Title: purT Formate-dependent phosphoribosylglycinamide formyltransferase, Bacteroides thetaiotaomicron

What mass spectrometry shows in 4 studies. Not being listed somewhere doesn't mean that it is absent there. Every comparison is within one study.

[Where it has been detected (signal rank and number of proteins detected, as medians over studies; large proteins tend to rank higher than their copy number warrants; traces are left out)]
cultured cells: #410 of 1900 (4 studies, 240 to 460)
cultured cells (Bacteroides thetaiotaomicron with Agathobacter rectalis): #440 of 2000 (1 study)

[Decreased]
Bacteroides thetaiotaomicron VPI-5482 cultures in minimal medium | soy protein vs glucose as sole carbon source | 1.8-fold (n=3)
whole cells of Bacteroides thetaiotaomicron VPI-5482 | BT1221 (G6PDH) deletion vs wild type | 1.9-fold (n=6)
whole cells of Bacteroides thetaiotaomicron VPI-5482 | rokA (glucokinase) deletion vs wild type | 1.8-fold (n=5)
whole cells of Bacteroides thetaiotaomicron VPI-5482 | rokA deletion in ppGpp0 background vs ppGpp0 alone | 1.6-fold (n=6)